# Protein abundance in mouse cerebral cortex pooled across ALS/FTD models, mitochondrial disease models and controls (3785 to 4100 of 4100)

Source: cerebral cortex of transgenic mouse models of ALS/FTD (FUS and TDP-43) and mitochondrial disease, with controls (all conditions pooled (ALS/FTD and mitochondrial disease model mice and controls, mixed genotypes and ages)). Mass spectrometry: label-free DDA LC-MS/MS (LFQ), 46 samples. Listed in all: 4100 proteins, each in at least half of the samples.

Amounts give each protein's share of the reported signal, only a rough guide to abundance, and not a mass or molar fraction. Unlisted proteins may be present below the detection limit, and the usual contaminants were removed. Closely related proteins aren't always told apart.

TSC22 domain family protein 3 (Tsc22d3): 2.8 ppm, seen in 24 of 46; Beta-catenin-like protein 1 (Ctnnbl1): 2.8 ppm, seen in 35 of 46; Glutathione S-transferase theta-1 (Gstt1): 2.8 ppm, seen in 33 of 46; Hamartin (Tsc1): 2.8 ppm, seen in 34 of 46; Progranulin (Grn): 2.8 ppm, seen in 37 of 46; Proline-rich AKT1 substrate 1 (Akt1s1): 2.8 ppm, seen in 30 of 46; Son of sevenless homolog 1 (Sos1): 2.8 ppm, seen in 34 of 46; WD repeat-containing protein 41 (Wdr41): 2.8 ppm, seen in 29 of 46; Sprouty-related, EVH1 domain-containing protein 1 (Spred1): 2.8 ppm, seen in 23 of 46; Ubiquitin-conjugating enzyme E2 R2 (Ube2r2): 2.8 ppm, seen in 25 of 46; Golgin subfamily A member 2 (Golga2): 2.8 ppm, seen in 31 of 46; Methylosome subunit pICln (Clns1a): 2.7 ppm, seen in 27 of 46.
Amidophosphoribosyltransferase (Ppat): 2.7 ppm, seen in 32 of 46; DnaJ homolog subfamily B member 12 (Dnajb12): 2.7 ppm, seen in 23 of 46; Mothers against decapentaplegic homolog 2 (Smad2/Smad3): 2.7 ppm, seen in 27 of 46; Tetratricopeptide repeat protein 39C (Ttc39c): 2.7 ppm, seen in 27 of 46; Non-histone chromosomal protein HMG-17 (Hmgn2): 2.7 ppm, seen in 33 of 46; Guanine nucleotide-binding protein G(olf) subunit alpha (Gnal): 2.7 ppm, seen in 24 of 46; Large ribosomal subunit protein mL49 (Mrpl49): 2.7 ppm, seen in 28 of 46; Opioid growth factor receptor (Ogfr): 2.7 ppm, seen in 30 of 46; Protein LSM14 homolog A (Lsm14a): 2.7 ppm, seen in 31 of 46; TBC1 domain family member 13 (Tbc1d13): 2.7 ppm, seen in 27 of 46; Arginine and glutamate-rich protein 1 (Arglu1): 2.7 ppm, seen in 33 of 46; Small ribosomal subunit protein mS40 (Mrps18b): 2.7 ppm, seen in 30 of 46.
Nucleoporin SEH1 (Seh1l): 2.7 ppm, seen in 24 of 46; ER lumen protein-retaining receptor 1 (Kdelr1/Kdelr2): 2.7 ppm, seen in 35 of 46; EH domain-binding protein 1 (Ehbp1): 2.7 ppm, seen in 32 of 46; Microtubule-associated serine/threonine-protein kinase 3 (Mast3): 2.7 ppm, seen in 25 of 46; Mitogen-activated protein kinase 8 (Mapk8): 2.7 ppm, seen in 25 of 46; Ras-related protein R-Ras (Rras): 2.7 ppm, seen in 25 of 46; RNA-binding motif, single-stranded-interacting protein 1 (Rbms1/Rbms3/Rbms2): 2.7 ppm, seen in 24 of 46; C-Maf-inducing protein (Cmip): 2.7 ppm, seen in 29 of 46; Teneurin-2 (Tenm2): 2.6 ppm, seen in 31 of 46; C-terminal-binding protein 2 (Ctbp2): 2.6 ppm, seen in 30 of 46; SWI/SNF-related matrix-associated actin-dependent regulator of chromatin subfamily D member 1 (Smarcd1): 2.6 ppm, seen in 26 of 46; Ethanolamine kinase 1 (Etnk1): 2.6 ppm, seen in 34 of 46.
3-keto-steroid reductase/17-beta-hydroxysteroid dehydrogenase 7 (Hsd17b7): 2.6 ppm, seen in 23 of 46; Large ribosomal subunit protein mL65 (Mrps30): 2.6 ppm, seen in 29 of 46; Mitogen-activated protein kinase kinase kinase 5 (Map3k5): 2.6 ppm, seen in 31 of 46; Protein Dr1 (Dr1): 2.6 ppm, seen in 29 of 46; 7-methylguanosine phosphate-specific 5'-nucleotidase (Nt5c3b): 2.6 ppm, seen in 30 of 46; COMM domain-containing protein 5 (Commd5): 2.6 ppm, seen in 28 of 46; Serine--tRNA ligase, mitochondrial (Sars2): 2.6 ppm, seen in 31 of 46; Pirin (Pir): 2.6 ppm, seen in 30 of 46; Large ribosomal subunit protein bL19m (Mrpl19): 2.6 ppm, seen in 36 of 46; Protein FAM151B (Fam151b): 2.6 ppm, seen in 28 of 46; Cholesterol transporter ABCA5 (Abca5): 2.6 ppm, seen in 28 of 46; Large ribosomal subunit protein uL14m (Mrpl14): 2.6 ppm, seen in 32 of 46.
Sorting nexin-16 (Snx16): 2.6 ppm, seen in 29 of 46; Apoptosis-stimulating of p53 protein 1 (Ppp1r13b): 2.5 ppm, seen in 32 of 46; SID1 transmembrane family member 1 (Sidt1): 2.5 ppm, seen in 28 of 46; F-box-like/WD repeat-containing protein TBL1X (Tbl1x/Tbl1xr1): 2.5 ppm, seen in 27 of 46; Microtubule-associated serine/threonine-protein kinase 1 (Mast1): 2.5 ppm, seen in 35 of 46; N-acetylneuraminate lyase (Npl): 2.5 ppm, seen in 32 of 46; Structural maintenance of chromosomes protein 3 (Smc3): 2.5 ppm, seen in 31 of 46; F-box/LRR-repeat protein 17 (Fbxl17): 2.5 ppm, seen in 30 of 46; Charged multivesicular body protein 2b (Chmp2b): 2.5 ppm, seen in 30 of 46; Epidermal growth factor receptor (Egfr): 2.5 ppm, seen in 35 of 46; Pumilio homolog 1 (Pum1): 2.5 ppm, seen in 31 of 46; Tyrosine-protein kinase Yes (Yes1): 2.5 ppm, seen in 32 of 46.
Excitatory amino acid transporter 3 (Slc1a1): 2.4 ppm, seen in 24 of 46; Neuron navigator 1 (Nav1): 2.4 ppm, seen in 35 of 46; Cilia- and flagella-associated protein 20 (Cfap20): 2.4 ppm, seen in 24 of 46; Collagen alpha-1(VI) chain (Col6a1): 2.4 ppm, seen in 25 of 46; Triacylglycerol hydrolase DDHD2 (Ddhd2): 2.4 ppm, seen in 28 of 46; MMS19 nucleotide excision repair protein homolog (Mms19): 2.4 ppm, seen in 23 of 46; Cystathionine beta-synthase (Cbs): 2.4 ppm, seen in 28 of 46; Bone morphogenetic protein receptor type-2 (Bmpr2): 2.4 ppm, seen in 26 of 46; Large ribosomal subunit protein eL39 (Rpl39): 2.4 ppm, seen in 24 of 46; Serine/arginine repetitive matrix protein 1 (Srrm1): 2.4 ppm, seen in 35 of 46; Protein Aster-B (Gramd1b): 2.4 ppm, seen in 28 of 46; VPS10 domain-containing receptor SorCS3 (Sorcs3): 2.4 ppm, seen in 25 of 46.
Glutamyl-tRNA(Gln) amidotransferase subunit A, mitochondrial (Qrsl1): 2.4 ppm, seen in 28 of 46; Desmin (Des): 2.4 ppm, seen in 24 of 46; Leucine-rich repeat-containing protein 40 (Lrrc40): 2.4 ppm, seen in 28 of 46; Rho-related GTP-binding protein RhoF (Rhof): 2.4 ppm, seen in 33 of 46; Uroporphyrinogen-III synthase (Uros): 2.4 ppm, seen in 29 of 46; Unconventional myosin-Ic (Myo1c): 2.4 ppm, seen in 24 of 46; Thiopurine S-methyltransferase (Tpmt): 2.4 ppm, seen in 30 of 46; Transcription and mRNA export factor ENY2 (Eny2): 2.4 ppm, seen in 28 of 46; Acyl-CoA 6-desaturase (Fads2): 2.4 ppm, seen in 33 of 46; Transmembrane and ubiquitin-like domain-containing protein 1 (Tmub1): 2.4 ppm, seen in 25 of 46; Neuroserpin (Serpini1): 2.4 ppm, seen in 23 of 46; Synaptotagmin-17 (Syt17): 2.4 ppm, seen in 25 of 46.
N-alpha-acetyltransferase 30 (Naa30): 2.4 ppm, seen in 28 of 46; Glutathione S-transferase theta-3 (Gstt3): 2.4 ppm, seen in 23 of 46; Junctional adhesion molecule B (Jam2): 2.3 ppm, seen in 25 of 46; Calcium-binding protein 39-like (Cab39l): 2.3 ppm, seen in 31 of 46; Protein kinase C-binding protein NELL2 (Nell2): 2.3 ppm, seen in 24 of 46; Trans-1,2-dihydrobenzene-1,2-diol dehydrogenase (Dhdh): 2.3 ppm, seen in 32 of 46; Nuclear receptor coactivator 7 (Ncoa7): 2.3 ppm, seen in 29 of 46; Tubulointerstitial nephritis antigen-like (Tinagl1): 2.3 ppm, seen in 25 of 46; Phosphatidylserine synthase 2 (Ptdss2): 2.3 ppm, seen in 27 of 46; Uridine-cytidine kinase-like 1 (Uckl1): 2.3 ppm, seen in 29 of 46; COMM domain-containing protein 2 (Commd2): 2.3 ppm, seen in 29 of 46; Protein FAM114A2 (Fam114a2): 2.3 ppm, seen in 27 of 46.
RING finger protein 141 (Rnf141): 2.3 ppm, seen in 29 of 46; Trafficking protein particle complex 8 (Trappc8): 2.3 ppm, seen in 31 of 46; Proliferating cell nuclear antigen (Pcna): 2.3 ppm, seen in 32 of 46; Trophoblast glycoprotein (Tpbg): 2.3 ppm, seen in 25 of 46; Protein spire homolog 1 (Spire1): 2.3 ppm, seen in 24 of 46; Mitochondrial ornithine transporter 1 (Slc25a15): 2.2 ppm, seen in 25 of 46; Maturin (Mturn): 2.2 ppm, seen in 32 of 46; Transport and Golgi organization protein 1 homolog (Mia3): 2.2 ppm, seen in 34 of 46; Cell division cycle protein 23 homolog (Cdc23): 2.2 ppm, seen in 28 of 46; Protein-cysteine N-palmitoyltransferase HHAT-like protein (Hhatl): 2.2 ppm, seen in 32 of 46; Annexin A1 (Anxa1): 2.2 ppm, seen in 29 of 46; Coiled-coil and C2 domain-containing protein 1B (Cc2d1b): 2.2 ppm, seen in 24 of 46.
Palmitoyltransferase ZDHHC5 (Zdhhc5): 2.2 ppm, seen in 26 of 46; Calsyntenin-3 (Clstn3): 2.2 ppm, seen in 26 of 46; Mitochondrial potassium channel (Ccdc51): 2.2 ppm, seen in 28 of 46; AN1-type zinc finger protein 2B (Zfand2b): 2.2 ppm, seen in 30 of 46; Attractin (Atrn): 2.2 ppm, seen in 30 of 46; Histone H2A type 2-C (H2ac20/Hist2h2aa1): 2.2 ppm, seen in 29 of 46; Double C2-like domain-containing protein alpha (Doc2a): 2.2 ppm, seen in 23 of 46; Zinc transporter ZIP6 (Slc39a6): 2.2 ppm, seen in 28 of 46; YLP motif-containing protein 1 (Ylpm1): 2.2 ppm, seen in 27 of 46; Vacuolar protein sorting-associated protein 26C (Vps26c): 2.2 ppm, seen in 31 of 46; Selenoprotein M (Selenom): 2.2 ppm, seen in 28 of 46; Na(+)/H(+) exchange regulatory cofactor NHE-RF2 (Nherf2): 2.2 ppm, seen in 31 of 46.
LYR motif-containing protein 9 (Lyrm9): 2.2 ppm, seen in 28 of 46; Serine/threonine-protein phosphatase 6 regulatory ankyrin repeat subunit A (Ankrd28): 2.2 ppm, seen in 27 of 46; Sodium-coupled neutral amino acid symporter 2 (Slc38a2): 2.2 ppm, seen in 23 of 46; Diacylglycerol kinase gamma (Dgkg): 2.1 ppm, seen in 25 of 46; Large ribosomal subunit protein mL64 (Gadd45gip1): 2.1 ppm, seen in 30 of 46; Vesicle transport through interaction with t-SNAREs homolog 1A (Vti1a): 2.1 ppm, seen in 26 of 46; 5'-AMP-activated protein kinase catalytic subunit alpha-2 (Prkaa2): 2.1 ppm, seen in 26 of 46; Signal peptidase complex catalytic subunit SEC11C (Sec11c): 2.1 ppm, seen in 30 of 46; Golgin subfamily A member 7 (Golga7): 2.1 ppm, seen in 26 of 46; Elongator complex protein 4 (Elp4): 2.1 ppm, seen in 37 of 46; BMP/retinoic acid-inducible neural-specific protein 2 (Brinp2): 2.1 ppm, seen in 26 of 46; Rho guanine nucleotide exchange factor 11 (Arhgef11): 2.1 ppm, seen in 26 of 46.
Small ribosomal subunit protein bS6m (Mrps6): 2.1 ppm, seen in 30 of 46; Reticulon-4 receptor-like 2 (Rtn4rl2): 2.1 ppm, seen in 26 of 46; Metal transporter CNNM1 (Cnnm1): 2.1 ppm, seen in 28 of 46; Phosphatidylinositol 4-phosphate 5-kinase type-1 alpha (Pip5k1a): 2.1 ppm, seen in 25 of 46; RalBP1-associated Eps domain-containing protein 2 (Reps2): 2.1 ppm, seen in 26 of 46; Adaptin ear-binding coat-associated protein 2 (Necap2): 2.1 ppm, seen in 23 of 46; RNA binding protein fox-1 homolog 3 (Rbfox3): 2.1 ppm, seen in 28 of 46; Torsin-1A-interacting protein 1 (Tor1aip1): 2.1 ppm, seen in 26 of 46; ATP-binding cassette sub-family A member 7 (Abca7): 2.1 ppm, seen in 23 of 46; Arfaptin-1 (Arfip1): 2.1 ppm, seen in 30 of 46; Prolyl-tRNA synthetase associated domain-containing protein 1 (Prorsd1): 2.1 ppm, seen in 25 of 46; Cysteine-rich protein 1 (Crip1): 2 ppm, seen in 24 of 46.
LysM and putative peptidoglycan-binding domain-containing protein 1 (Lysmd1): 2 ppm, seen in 30 of 46; Ras association (RalGDS/AF-6) and pleckstrin homology domains 1 (Raph1): 2 ppm, seen in 27 of 46; Tetratricopeptide repeat protein 38 (Ttc38): 2 ppm, seen in 33 of 46; Zinc transporter SLC39A7 (Slc39a7): 2 ppm, seen in 29 of 46; Caveolin-1 (Cav1): 2 ppm, seen in 27 of 46; Tudor-interacting repair regulator protein (Nudt16l1): 2 ppm, seen in 30 of 46; Beta-galactosidase (Glb1): 2 ppm, seen in 27 of 46; Kinase D-interacting substrate of 220 kDa (Kidins220): 2 ppm, seen in 31 of 46; Dipeptidyl peptidase 2 (Dpp7): 2 ppm, seen in 29 of 46; Serine/threonine-protein phosphatase 4 catalytic subunit (Ppp4c): 2 ppm, seen in 28 of 46; UBX domain-containing protein 7 (Ubxn7): 2 ppm, seen in 29 of 46; SLIT and NTRK-like protein 1 (Slitrk1): 2 ppm, seen in 24 of 46.
Myelin basic protein (Mbp): 2 ppm, seen in 29 of 46; Long-chain-fatty-acid--CoA ligase 5 (Acsl5): 2 ppm, seen in 25 of 46; TSC22 domain family protein 4 (Tsc22d4): 2 ppm, seen in 25 of 46; Dipeptidyl peptidase 8 (Dpp8): 2 ppm, seen in 25 of 46; Pleckstrin homology domain-containing family A member 6 (Plekha6): 2 ppm, seen in 28 of 46; Transcriptional repressor p66-beta (Gatad2b): 2 ppm, seen in 27 of 46; Tubulin-specific chaperone E (Tbce): 2 ppm, seen in 23 of 46; WASH complex subunit 3 (Washc3): 2 ppm, seen in 30 of 46; Cytohesin-1 (Cyth1): 1.9 ppm, seen in 24 of 46; Ergosterol biosynthetic protein 28 homolog (Erg28): 1.9 ppm, seen in 29 of 46; A-kinase anchor protein 10, mitochondrial (Akap10): 1.9 ppm, seen in 23 of 46; Probable N-acetyltransferase 14 (Nat14): 1.9 ppm, seen in 24 of 46.
Hemicentin-1 (Hmcn1): 1.9 ppm, seen in 35 of 46; Megakaryocyte-associated tyrosine-protein kinase (Matk): 1.9 ppm, seen in 30 of 46; Cysteine sulfinic acid decarboxylase (Csad): 1.9 ppm, seen in 27 of 46; Calcium homeostasis endoplasmic reticulum protein (Cherp): 1.9 ppm, seen in 27 of 46; Ras GTPase-activating-like protein IQGAP2 (Iqgap2): 1.9 ppm, seen in 26 of 46; Heat shock 70 kDa protein 13 (Hspa13): 1.9 ppm, seen in 29 of 46; Ubiquitin-like protein 7 (Ubl7): 1.9 ppm, seen in 27 of 46; Serine and arginine-rich splicing factor 11 (Srsf11): 1.9 ppm, seen in 31 of 46; Myomesin 2 (Myom2): 1.9 ppm, seen in 29 of 46; Atypical kinase COQ8A, mitochondrial (Coq8a): 1.9 ppm, seen in 27 of 46; Adhesion G-protein coupled receptor G1 (Adgrg1): 1.9 ppm, seen in 30 of 46; Phospholipid scramblase 3 (Plscr3): 1.9 ppm, seen in 25 of 46.
UBX domain-containing protein 4 (Ubxn4): 1.8 ppm, seen in 31 of 46; Potassium/sodium hyperpolarization-activated cyclic nucleotide-gated channel 3 (Hcn3): 1.8 ppm, seen in 31 of 46; Ectonucleoside triphosphate diphosphohydrolase 3 (Entpd3): 1.8 ppm, seen in 24 of 46; Platelet-activating factor acetylhydrolase (Pla2g7): 1.8 ppm, seen in 30 of 46; H/ACA ribonucleoprotein complex subunit 2 (Nhp2): 1.8 ppm, seen in 25 of 46; Dolichyl-phosphate beta-glucosyltransferase (Alg5): 1.8 ppm, seen in 23 of 46; Receptor-type tyrosine-protein phosphatase gamma (Ptprg): 1.8 ppm, seen in 25 of 46; E3 ubiquitin-protein ligase RNF114 (Rnf114): 1.8 ppm, seen in 26 of 46; Caspase-3 (Casp3): 1.8 ppm, seen in 28 of 46; Major facilitator superfamily domain-containing protein 6 (Mfsd6): 1.8 ppm, seen in 33 of 46; MAP/microtubule affinity-regulating kinase 4 (Mark4): 1.8 ppm, seen in 25 of 46; Magnesium transporter NIPA1 (Nipa1): 1.8 ppm, seen in 33 of 46.
Anoctamin-10 (Ano10): 1.8 ppm, seen in 26 of 46; Ferredoxin-2, mitochondrial (Fdx2): 1.8 ppm, seen in 26 of 46; Testican-1 (Spock1): 1.8 ppm, seen in 28 of 46; RNA cytosine C(5)-methyltransferase NSUN2 (Nsun2): 1.8 ppm, seen in 24 of 46; Immunity-related GTPase family M protein 1 (Irgm1): 1.8 ppm, seen in 23 of 46; Phosphoglycerate kinase 2 (Pgk2): 1.8 ppm, seen in 23 of 46; XK-related protein 4 (Xkr4): 1.7 ppm, seen in 24 of 46; ER membrane protein complex subunit 5 (Mmgt1): 1.7 ppm, seen in 23 of 46; Methyltransferase-like 26 (Mettl26): 1.7 ppm, seen in 25 of 46; High mobility group protein B2 (Hmgb2): 1.7 ppm, seen in 30 of 46; Cytohesin-3 (Cyth3): 1.7 ppm, seen in 25 of 46; E3 ubiquitin-protein ligase KCMF1 (Kcmf1): 1.7 ppm, seen in 31 of 46.
Large ribosomal subunit protein mL44 (Mrpl44): 1.7 ppm, seen in 24 of 46; Superkiller complex protein 8 (Skic8): 1.7 ppm, seen in 32 of 46; Ephrin-B2 (Efnb2): 1.7 ppm, seen in 24 of 46; Proline rich 36 (Prr36): 1.7 ppm, seen in 25 of 46; Mitochondrial thiamine pyrophosphate carrier (Slc25a19): 1.7 ppm, seen in 26 of 46; Protein S100-A4 (S100a4): 1.7 ppm, seen in 26 of 46; Netrin-G2 (Ntng2): 1.7 ppm, seen in 24 of 46; Phosphatidylserine synthase 1 (Ptdss1): 1.7 ppm, seen in 26 of 46; Small ribosomal subunit protein mS26 (Mrps26): 1.7 ppm, seen in 25 of 46; Proline-rich protein 7 (Prr7): 1.7 ppm, seen in 25 of 46; Large neutral amino acids transporter small subunit 4 (Slc43a2): 1.7 ppm, seen in 31 of 46; Protein BUD31 homolog (Bud31): 1.7 ppm, seen in 27 of 46.
Ubiquitin carboxyl-terminal hydrolase MINDY-2 (Mindy2): 1.7 ppm, seen in 28 of 46; Exocyst complex component 6 (Exoc6): 1.6 ppm, seen in 23 of 46; Transmembrane protein 132A (Tmem132a): 1.6 ppm, seen in 23 of 46; Sphingomyelin phosphodiesterase (Smpd1): 1.6 ppm, seen in 23 of 46; HCLS1-associated protein X-1 (Hax1): 1.6 ppm, seen in 25 of 46; N-alpha-acetyltransferase 35, NatC auxiliary subunit (Naa35): 1.6 ppm, seen in 27 of 46; PCI domain-containing protein 2 (Pcid2): 1.6 ppm, seen in 24 of 46; Pre-B-cell leukemia transcription factor-interacting protein 1 (Pbxip1): 1.6 ppm, seen in 23 of 46; CUE domain-containing protein 2 (Cuedc2): 1.6 ppm, seen in 27 of 46; Thiosulfate sulfurtransferase/rhodanese-like domain-containing protein 3 (Tstd3): 1.6 ppm, seen in 27 of 46; Signal recognition particle 9 kDa protein (Srp9): 1.6 ppm, seen in 23 of 46; BCL2/adenovirus E1B 19 kDa protein-interacting protein 3 (Bnip3): 1.6 ppm, seen in 30 of 46.
Histone-lysine N-methyltransferase 2A (Kmt2a): 1.5 ppm, seen in 31 of 46; Carbonic anhydrase-related protein 10 (Ca10): 1.5 ppm, seen in 23 of 46; Formin-binding protein 1-like (Fnbp1l): 1.5 ppm, seen in 24 of 46; Kelch-like protein 22 (Klhl22): 1.5 ppm, seen in 24 of 46; L-fucose kinase (Fcsk): 1.5 ppm, seen in 27 of 46; 5'-AMP-activated protein kinase subunit gamma-2 (Prkag2): 1.5 ppm, seen in 24 of 46; Transformation/transcription domain-associated protein (Trrap): 1.5 ppm, seen in 26 of 46; Adhesion G protein-coupled receptor B2 (Adgrb2): 1.5 ppm, seen in 23 of 46; Vesicle transport protein SEC20 (Bnip1): 1.5 ppm, seen in 27 of 46; ATP-dependent clpX-like chaperone, mitochondrial (Clpx): 1.5 ppm, seen in 25 of 46; SNW domain-containing protein 1 (Snw1): 1.5 ppm, seen in 26 of 46; Uracil phosphoribosyltransferase homolog (Uprt): 1.5 ppm, seen in 30 of 46.
Large ribosomal subunit protein mL40 (Mrpl40): 1.5 ppm, seen in 26 of 46; NPC intracellular cholesterol transporter 1 (Npc1): 1.5 ppm, seen in 27 of 46; Putative RNA-binding protein Luc7-like 1 (Luc7l): 1.5 ppm, seen in 31 of 46; Serine/threonine-protein phosphatase 6 regulatory subunit 1 (Ppp6r1): 1.4 ppm, seen in 29 of 46; Splicing factor 3A subunit 2 (Sf3a2): 1.4 ppm, seen in 27 of 46; PDZ and LIM domain protein 1 (Pdlim1): 1.4 ppm, seen in 25 of 46; ER membrane protein complex subunit 6 (Emc6): 1.4 ppm, seen in 23 of 46; Ran-binding protein 6 (Ranbp6): 1.4 ppm, seen in 27 of 46; Junctophilin-4 (Jph4): 1.4 ppm, seen in 24 of 46; Small integral membrane protein 1 (Smim1): 1.4 ppm, seen in 26 of 46; Cystathionine gamma-lyase (Cth): 1.4 ppm, seen in 27 of 46; Ubiquitin domain-containing protein 2 (Ubtd2/Ubtd1): 1.4 ppm, seen in 24 of 46.
Methionine--tRNA ligase, mitochondrial (Mars2): 1.4 ppm, seen in 25 of 46; Signal recognition particle 14 kDa protein (Srp14): 1.4 ppm, seen in 24 of 46; Transient receptor potential cation channel subfamily M member 3 (Trpm3): 1.4 ppm, seen in 25 of 46; Immunoglobulin superfamily member 3 (Igsf3): 1.4 ppm, seen in 27 of 46; WD repeat domain phosphoinositide-interacting protein 4 (Wdr45): 1.4 ppm, seen in 24 of 46; Myosin light chain 3 (Myl3): 1.4 ppm, seen in 23 of 46; Acyl-CoA (8-3)-desaturase (Fads1): 1.4 ppm, seen in 24 of 46; Anion exchange protein 3 (Slc4a3): 1.4 ppm, seen in 26 of 46; Male-enhanced antigen 1 (Mea1): 1.3 ppm, seen in 27 of 46; F-box only protein 21 (Fbxo21): 1.3 ppm, seen in 25 of 46; Glomulin (Glmn): 1.3 ppm, seen in 24 of 46; Protein S100-A11 (S100a11): 1.3 ppm, seen in 24 of 46.
Rhotekin (Rtkn): 1.3 ppm, seen in 24 of 46; DnaJ homolog subfamily C member 10 (Dnajc10): 1.3 ppm, seen in 30 of 46; Nuclear pore complex protein Nup133 (Nup133): 1.3 ppm, seen in 24 of 46; Zinc finger protein 428 (Znf428): 1.3 ppm, seen in 32 of 46; Mineralization regulator ANKH (Ankh): 1.3 ppm, seen in 27 of 46; Keratin, type II cytoskeletal 8 (Krt8): 1.3 ppm, seen in 36 of 46; c-Myc-binding protein (Mycbp): 1.3 ppm, seen in 23 of 46; E3 ubiquitin-protein ligase HECTD1 (Hectd1): 1.3 ppm, seen in 27 of 46; Protein Red (Ik): 1.3 ppm, seen in 23 of 46; Hydroxyacylglutathione hydrolase-like protein (Haghl): 1.3 ppm, seen in 23 of 46; CCR4-NOT transcription complex subunit 9 (Cnot9): 1.3 ppm, seen in 29 of 46; A-type potassium channel modulatory protein KCNIP2 (Kcnip2): 1.2 ppm, seen in 26 of 46.
E3 ubiquitin-protein ligase RNF170 (Rnf170): 1.2 ppm, seen in 27 of 46; Shootin-1 (Shtn1): 1.2 ppm, seen in 31 of 46; F-box only protein 3 (Fbxo3): 1.2 ppm, seen in 26 of 46; Uncharacterized protein KIAA0930 homolog (5031439G07Rik): 1.2 ppm, seen in 28 of 46; SWI/SNF-related matrix-associated actin-dependent regulator of chromatin subfamily A member 2 (Smarca2): 1.2 ppm, seen in 26 of 46; Putative monooxygenase p33MONOX (P33monox): 1.2 ppm, seen in 25 of 46; UPF0462 protein C4orf33 homolog (D3Ertd751e): 1.2 ppm, seen in 27 of 46; Nucleobindin-2 (Nucb2): 1.1 ppm, seen in 23 of 46; UPF0598 protein C8orf82 homolog (Q8VE95): 1.1 ppm, seen in 26 of 46; Paroxysmal nonkinesiogenic dyskinesia (Pnkd): 1.1 ppm, seen in 25 of 46; Large ribosomal subunit protein mL55 (Mrpl55): 1.1 ppm, seen in 23 of 46; Upstream-binding protein 1 (Ubp1): 1.1 ppm, seen in 23 of 46.
Transcriptional regulator QRICH1 (Qrich1): 1.1 ppm, seen in 23 of 46; Zinc finger protein 512 (Znf512): 1.1 ppm, seen in 25 of 46; F-actin-uncapping protein LRRC16A (Carmil1): 1 ppm, seen in 25 of 46; SH2 domain-containing protein 5 (Sh2d5): 1 ppm, seen in 23 of 46; Mitochondrial 10-formyltetrahydrofolate dehydrogenase (Aldh1l2): 1 ppm, seen in 27 of 46; Myosin-binding protein C, fast-type (Mybpc2): 1 ppm, seen in 28 of 46; Transmembrane protein 201 (Tmem201): 0.98 ppm, seen in 23 of 46; Probable aminopeptidase NPEPL1 (Npepl1): 0.97 ppm, seen in 25 of 46; Hepatoma-derived growth factor-related protein 2 (Hdgfl2): 0.95 ppm, seen in 23 of 46; Stromal cell-derived factor 2 (Sdf2): 0.95 ppm, seen in 25 of 46; Phosphatidylinositol 4,5-bisphosphate 3-kinase catalytic subunit alpha isoform (Pik3ca): 0.92 ppm, seen in 28 of 46; FK506-binding protein 15 (Fkbp15): 0.91 ppm, seen in 23 of 46.
Regulating synaptic membrane exocytosis protein 2 (Rims2): 0.9 ppm, seen in 26 of 46; Lactadherin (Mfge8): 0.84 ppm, seen in 36 of 46; Signal recognition particle 19 kDa protein (Srp19): 0.81 ppm, seen in 23 of 46; Serine protease HTRA1 (Htra1): 0.79 ppm, seen in 28 of 46; Treacle protein (Tcof1): 0.79 ppm, seen in 23 of 46; CBP80/20-dependent translation initiation factor (Ctif): 0.78 ppm, seen in 23 of 46; Lysophosphatidylcholine acyltransferase 1 (Lpcat1): 0.78 ppm, seen in 24 of 46; E3 ubiquitin-protein ligase HECW1 (Hecw1): 0.73 ppm, seen in 27 of 46; H/ACA ribonucleoprotein complex subunit 1 (Gar1): 0.72 ppm, seen in 25 of 46; Somatostatin (Sst): 0.71 ppm, seen in 25 of 46; Metallothionein-2 (Mt2): 0.7 ppm, seen in 29 of 46; Huntingtin-interacting protein K (Hypk): 0.68 ppm, seen in 23 of 46.
Ribosomal protein S6 kinase alpha-5 (Rps6ka5): 0.66 ppm, seen in 25 of 46; Metallothionein-1 (Mt1): 0.65 ppm, seen in 25 of 46; Capping protein-inhibiting regulator of actin dynamics (Cracd): 0.56 ppm, seen in 23 of 46; Calpastatin (Cast): 0.45 ppm, seen in 24 of 46.